**Arabidopsis thaliana Ubiquitin-ribosomal protein eS31z fusion protein (RPS27AA) [P59271]**

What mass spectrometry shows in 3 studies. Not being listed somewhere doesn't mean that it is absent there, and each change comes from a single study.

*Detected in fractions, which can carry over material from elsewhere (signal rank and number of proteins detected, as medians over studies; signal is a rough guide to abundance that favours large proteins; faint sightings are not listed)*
• leaf, Golgi apparatus	no. 220 of 730 (1 study)

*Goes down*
• 48 h white light vs 0 h (etiolated) — whole seedlings of Arabidopsis thaliana Col-0 grown 3 days in the dark — 1.7× (n=3)
• 72 h white light vs 0 h (etiolated) — whole seedlings of Arabidopsis thaliana Col-0 grown 3 days in the dark — 2.2× (n=3)
• 96 h white light vs 0 h (etiolated) — whole seedlings of Arabidopsis thaliana Col-0 grown 3 days in the dark — 2.3× (n=3)

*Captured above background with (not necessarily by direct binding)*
• GIGANTEA-3xFLAG-6His pull-down at ZT3 vs wild-type control pull-down — tandem affinity pull-downs (FLAG and His) from rosettes of short-day grown Arabidopsis thaliana plants — quantified only in GI ZT3 (n=5)
• GIGANTEA-3xFLAG-6His pull-down at ZT7 vs wild-type control pull-down — tandem affinity pull-downs (FLAG and His) from rosettes of short-day grown Arabidopsis thaliana plants — quantified only in GI ZT7 (n=5)
• GIGANTEA-3xFLAG-6His pull-down at ZT11 vs wild-type control pull-down — tandem affinity pull-downs (FLAG and His) from rosettes of short-day grown Arabidopsis thaliana plants — quantified only in GI ZT11 (n=5)
• GIGANTEA-3xFLAG-6His pull-down at ZT15 vs wild-type control pull-down — tandem affinity pull-downs (FLAG and His) from rosettes of short-day grown Arabidopsis thaliana plants — quantified only in GI ZT15 (n=5); this study has 2 more such comparisons